Title: Equus caballus CYFIP1 Cytoplasmic FMR1-interacting protein

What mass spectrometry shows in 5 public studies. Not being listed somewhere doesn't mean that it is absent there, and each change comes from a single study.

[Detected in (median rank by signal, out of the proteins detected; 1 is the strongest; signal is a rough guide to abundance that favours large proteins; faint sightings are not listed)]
• uterine fluid; rank 220 of 360 (1 study)
• myofibroblasts; rank 830 of 3200 (1 study)
• deep digital flexor tendon; rank 1000 of 3900 (1 study)
• articular cartilage; rank 1100 of 3000 (1 study)
• common digital extensor tendon; rank 1400 of 3800 (1 study)
• superficial digital flexor tendon; rank 1600 of 4600 (1 study)
• right atrium; rank 1700 of 4800 (1 study)
• right ventricle; rank 1800 of 4600 (1 study)
• left ventricle; rank 1800 of 4500 (1 study)
• left atrium; rank 1900 of 4500 (1 study)